Sus scrofa PROC, Vitamin K-dependent protein C

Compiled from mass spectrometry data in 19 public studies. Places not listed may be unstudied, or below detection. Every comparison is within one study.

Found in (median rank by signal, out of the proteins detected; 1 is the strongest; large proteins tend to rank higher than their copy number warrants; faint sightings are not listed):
• blood plasma	rank 58 of 1000 (1 study)
• cerebrospinal fluid	rank 150 of 740 (1 study)
• blood serum	rank 100 of 320 (1 study)
• breast	rank 530 of 2200 (1 study)
• lung	rank 1500 of 6100 (1 study)
• small intestine submucosa	rank 820 of 1300 (1 study)
• heart	rank 1100 of 2400 (1 study)
• right atrium	rank 1700 of 5200 (1 study)
• lung	rank 1600 of 4600 (1 study)
• liver	rank 1600 of 3700 (2 studies, 1100 to 2000)
• skeletal muscle	rank 1500 of 2600 (2 studies, 1100 to 1800)
• artery	rank 1400 of 2100 (1 study)
• pituitary gland	rank 2400 of 6400 (1 study)
• left atrium	rank 2200 of 5200 (1 study)
• lung upper lobe	rank 1800 of 2900 (1 study)
• right ventricle	rank 2500 of 5000 (1 study)
• lung lower lobe	rank 2000 of 3200 (1 study)
• left ventricle	rank 2600 of 5000 (1 study)
• longissimus dorsi muscle	rank 3200 of 5100 (1 study)

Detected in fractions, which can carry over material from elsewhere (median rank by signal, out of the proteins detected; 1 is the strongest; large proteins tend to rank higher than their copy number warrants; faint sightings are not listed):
• blood plasma, depleted of abundant proteins	rank 140 of 1100 (1 study)
• blood serum, depleted of abundant proteins	rank 88 of 390 (1 study)
• liver, microsomes	rank 440 of 1800 (1 study)